Schizosaccharomyces pombe pvg1, Pyruvyl transferase 1

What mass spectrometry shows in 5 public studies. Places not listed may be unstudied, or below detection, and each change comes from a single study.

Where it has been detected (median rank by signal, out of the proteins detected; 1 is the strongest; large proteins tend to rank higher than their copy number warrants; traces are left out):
cultured cells: #680 of 2400 (3 studies, 660 to 940)

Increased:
phosphate starvation for 12 h vs phosphate-replete medium, in culture medium of Schizosaccharomyces pombe cells grown in defined synthetic medium for 12 h: 3.9-fold (n=3)

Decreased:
thiamine (4 h, slp1 repression) vs 0 h, in fission yeast p41-nmt1:slp1 cells grown in EMM: 1.6-fold (n=4)
thiamine (5 h, slp1 repression) vs 0 h, in fission yeast p41-nmt1:slp1 cells grown in EMM: 1.5-fold (n=4)
thiamine (6 h, slp1 repression) vs 0 h, in fission yeast p41-nmt1:slp1 cells grown in EMM: 1.8-fold (n=4)
phosphate-free medium for 8 h vs before starvation, in Schizosaccharomyces pombe whole-cell lysates: 1.5-fold
phosphate-free medium for 12 h vs before starvation, in Schizosaccharomyces pombe whole-cell lysates: 1.8-fold
phosphate-free medium for 24 h vs before starvation, in Schizosaccharomyces pombe whole-cell lysates: 2.5-fold